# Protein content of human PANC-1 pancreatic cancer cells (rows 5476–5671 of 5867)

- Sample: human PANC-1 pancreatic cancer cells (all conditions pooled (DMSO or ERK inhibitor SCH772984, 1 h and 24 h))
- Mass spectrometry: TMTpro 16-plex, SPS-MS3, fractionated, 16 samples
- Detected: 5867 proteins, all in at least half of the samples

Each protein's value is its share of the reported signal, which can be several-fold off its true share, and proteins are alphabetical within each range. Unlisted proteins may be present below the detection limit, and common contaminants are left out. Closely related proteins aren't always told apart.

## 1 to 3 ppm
ABCB6 (ATP-binding cassette sub-family B member 6); ACTR6 (Actin-related protein 6); ADSS1 (Adenylosuccinate synthetase isozyme 1); AFF1 (AF4/FMR2 family member 1); AKIRIN2/AKIRIN1 (Akirin-2); ALKBH4 (Alpha-ketoglutarate-dependent dioxygenase alkB homolog 4); ALMS1 (Centrosome-associated protein ALMS1); ANAPC16 (Anaphase-promoting complex subunit 16); ANKIB1 (Ankyrin repeat and IBR domain-containing protein 1); AP5M1 (AP-5 complex subunit mu-1); ARL15 (ADP-ribosylation factor-like protein 15); ARRB2 (Beta-arrestin-2); ASB3 (Ankyrin repeat and SOCS box protein 3); ASXL1 (Polycomb group protein ASXL1); ATP8A1 (Phospholipid-transporting ATPase IA); ATXN1 (Ataxin-1); B3GNT2 (N-acetyllactosaminide beta-1,3-N-acetylglucosaminyltransferase 2).
BANP (Protein BANP); BAZ2B (Bromodomain adjacent to zinc finger domain protein 2B); BCL7A (B-cell CLL/lymphoma 7 protein family member A); BCL9 (B-cell CLL/lymphoma 9 protein); BRAF (Serine/threonine-protein kinase B-raf); BRPF1 (Peregrin); BTD (Biotinidase); CABIN1 (Calcineurin-binding protein cabin-1); CARD19 (Caspase recruitment domain-containing protein 19); CCDC40 (Coiled-coil domain-containing protein 40); CCDC85B (Coiled-coil domain-containing protein 85B); CDC25B (M-phase inducer phosphatase 2); CDKN2AIPNL (CDKN2AIP N-terminal-like protein); CENPM (Centromere protein M); CENPS (Centromere protein S); CERS5 (Ceramide synthase 5); CETN3 (Centrin-3).
CFAP418 (Cilia- and flagella-associated protein 418); CHKB (Choline/ethanolamine kinase); CHSY1 (Chondroitin sulfate synthase 1); COA5 (Cytochrome c oxidase assembly factor 5); COL1A2 (Collagen alpha-2(I) chain); CRTC3 (CREB-regulated transcription coactivator 3); CSNK1E (Casein kinase I isoform epsilon); CSPP1 (Centrosome and spindle pole-associated protein 1); CTDSP1 (Carboxy-terminal domain RNA polymerase II polypeptide A small phosphatase 1); CUEDC1 (CUE domain-containing protein 1); CYP27A1 (Sterol 26-hydroxylase, mitochondrial); DCAF15 (DDB1- and CUL4-associated factor 15); DNAJB2 (DnaJ homolog subfamily B member 2); DNAJC24 (DnaJ homolog subfamily C member 24); DNAJC25 (DnaJ homolog subfamily C member 25); DOK1 (Docking protein 1); DXO (Decapping and exoribonuclease protein).
DYNC2I1 (Cytoplasmic dynein 2 intermediate chain 1); DYRK1A (Dual specificity tyrosine-phosphorylation-regulated kinase 1A); EDEM1 (ER degradation-enhancing alpha-mannosidase-like protein 1); ENO3 (Beta-enolase); EVA1B (Protein eva-1 homolog B); EXOG (Nuclease EXOG, mitochondrial); FAM83G (Protein FAM83G); FBXL17 (F-box/LRR-repeat protein 17); FBXO21 (F-box only protein 21); FERRY3 (Ferry endosomal RAB5 effector complex subunit 3); FUNDC1 (FUN14 domain-containing protein 1); GBA2 (Non-lysosomal glucosylceramidase); GEMIN8 (Gem-associated protein 8); GLIPR1 (Glioma pathogenesis-related protein 1); GLIPR2 (Golgi-associated plant pathogenesis-related protein 1); GMCL1 (Germ cell-less protein-like 1); GNPTAB (N-acetylglucosamine-1-phosphotransferase subunits alpha/beta).
GNPTG (N-acetylglucosamine-1-phosphotransferase subunit gamma); GON4L (GON-4-like protein); GPBP1 (Vasculin); GPRC5C (G-protein coupled receptor family C group 5 member C); GTPBP8 (GTP-binding protein 8); HERPUD2 (Homocysteine-responsive endoplasmic reticulum-resident ubiquitin-like domain member 2 protein); HMX3 (Homeobox protein HMX3); HSCB (Iron-sulfur cluster co-chaperone protein HscB); HSPB8 (Heat shock protein beta-8); IFFO2 (Intermediate filament family orphan 2); IFT20 (Intraflagellar transport protein 20 homolog); IGFBP2 (Insulin-like growth factor-binding protein 2); IMPA2 (Inositol monophosphatase 2); INPP5B (Type II inositol 1,4,5-trisphosphate 5-phosphatase); ITPRIPL2 (Inositol 1,4,5-trisphosphate receptor-interacting protein-like 2); KHNYN (Protein KHNYN); KLHDC2 (Kelch domain-containing protein 2).
LIN37 (Protein lin-37 homolog); LRFN1 (Leucine-rich repeat and fibronectin type III domain-containing protein 1); LYRM4 (LYR motif-containing protein 4); MAP3K11 (Mitogen-activated protein kinase kinase kinase 11); MAZ (Myc-associated zinc finger protein); MBNL2 (Muscleblind-like protein 2); MCRS1 (Microspherule protein 1); MED19 (Mediator of RNA polymerase II transcription subunit 19); MED30 (Mediator of RNA polymerase II transcription subunit 30); MGAT5 (Alpha-1,6-mannosylglycoprotein 6-beta-N-acetylglucosaminyltransferase A); MIGA1 (Mitoguardin 1); MLF1 (Myeloid leukemia factor 1); MND1 (Meiotic nuclear division protein 1 homolog); MSL1 (Male-specific lethal 1 homolog); MTERF1 (Transcription termination factor 1, mitochondrial); MTHFSD (Methenyltetrahydrofolate synthase domain-containing protein); MTRF1L (Peptide chain release factor 1-like, mitochondrial).
MTSS2 (Protein MTSS 2); MUS81 (Structure-specific endonuclease subunit MUS81); MYBL1 (Myb-related protein A); NCS1 (Neuronal calcium sensor 1); NEK1 (Serine/threonine-protein kinase Nek1); NEK6 (Serine/threonine-protein kinase Nek6); NKAPD1 (Uncharacterized protein NKAPD1); NME6 (Nucleoside diphosphate kinase 6); NRGN (Neurogranin); NRIP1 (Nuclear receptor-interacting protein 1); OSMR (Oncostatin-M-specific receptor subunit beta); OTUD5 (OTU domain-containing protein 5); PACC1 (Proton-activated chloride channel); PAX2 (Paired box protein Pax-2); PCGF6 (Polycomb group RING finger protein 6); PEX2 (Peroxisome biogenesis factor 2); PHF12 (PHD finger protein 12).
PI4K2B (Phosphatidylinositol 4-kinase type 2-beta); PIAS4 (E3 SUMO-protein ligase PIAS4); PIGA (Phosphatidylinositol N-acetylglucosaminyltransferase subunit A); PKIA (cAMP-dependent protein kinase inhibitor alpha); PLPP3 (Phospholipid phosphatase 3); PPP1R35 (Protein phosphatase 1 regulatory subunit 35); PRAME (Melanoma antigen preferentially expressed in tumors); PRDM10 (PR domain zinc finger protein 10); PRDM2 (PR domain zinc finger protein 2); PRMT7 (Protein arginine N-methyltransferase 7); PRMT9 (Protein arginine N-methyltransferase 9); PUS3 (tRNA pseudouridine(38/39) synthase); R3HCC1L (Coiled-coil domain-containing protein R3HCC1L); RAB29 (Ras-related protein Rab-7L1); RAB33B (Ras-related protein Rab-33B); RAB3IP (Rab-3A-interacting protein); RAP2A (Ras-related protein Rap-2a).
RBL1 (Retinoblastoma-like protein 1); REPS2 (RalBP1-associated Eps domain-containing protein 2); RIPOR3 (RIPOR family member 3); RLIM (E3 ubiquitin-protein ligase RLIM); RNF138 (E3 ubiquitin-protein ligase RNF138); RNF185 (E3 ubiquitin-protein ligase RNF185); RNF187 (E3 ubiquitin-protein ligase RNF187); RNF220 (E3 ubiquitin-protein ligase RNF220); RTEL1 (Regulator of telomere elongation helicase 1); SAYSD1 (SAYSvFN domain-containing protein 1); SCIN (Scinderin); SEC22A (Vesicle-trafficking protein SEC22a); SELENOK (Selenoprotein K); SEMA4C (Semaphorin-4C); SETD9 (SET domain-containing protein 9); SHANK2 (SH3 and multiple ankyrin repeat domains protein 2); SIVA1 (Apoptosis regulatory protein Siva).
SLC25A36 (Solute carrier family 25 member 36); SLC25A44 (Solute carrier family 25 member 44); SLC26A11 (Sodium-independent sulfate anion transporter); SLC67A1 (Solute carrier family 67 member A1); SLIT3 (Slit homolog 3 protein); SNX18 (Sorting nexin-18); SOX13 (Transcription factor SOX-13); SP4 (Transcription factor Sp4); SPRY1 (Protein sprouty homolog 1); STK11 (Serine/threonine-protein kinase STK11); STK25 (Serine/threonine-protein kinase 25); STYX (Serine/threonine/tyrosine-interacting protein); SUPT20H (Transcription factor SPT20 homolog); SUV39H1 (Histone-lysine N-methyltransferase SUV39H1); TARS3 (Threonine--tRNA ligase 2, cytoplasmic); TM2D3 (TM2 domain-containing protein 3); TMEM160 (Transmembrane protein 160).
TMEM179B (Transmembrane protein 179B); TMEM38B (Trimeric intracellular cation channel type B); TRAPPC14 (Trafficking protein particle complex subunit 14); TRIM44 (Tripartite motif-containing protein 44); TRMT13 (tRNA:m(4)X modification enzyme TRM13 homolog); UBE2W (Ubiquitin-conjugating enzyme E2 W); USF1 (Upstream stimulatory factor 1); USP1 (Ubiquitin carboxyl-terminal hydrolase 1); USP37 (Ubiquitin carboxyl-terminal hydrolase 37); VGLL4 (Transcription cofactor vestigial-like protein 4); WDR19 (WD repeat-containing protein 19); WDR53 (WD repeat-containing protein 53); WNK2 (Serine/threonine-protein kinase WNK2); YOD1 (Ubiquitin thioesterase OTU1); ZBTB2 (Zinc finger and BTB domain-containing protein 2); ZCCHC4 (rRNA N(6)-adenosine-methyltransferase ZCCHC4); ZDHHC3 (Palmitoyltransferase ZDHHC3).
ZDHHC4 (Palmitoyltransferase ZDHHC4); ZNF292 (Zinc finger protein 292); ZNF316 (Zinc finger protein 316); ZNF414 (Zinc finger protein 414); ZNF511 (Zinc finger protein 511); ZNF512 (Zinc finger protein 512); ZNF691 (Zinc finger protein 691); ZNHIT3 (Zinc finger HIT domain-containing protein 3); ZSWIM8 (Zinc finger SWIM domain-containing protein 8).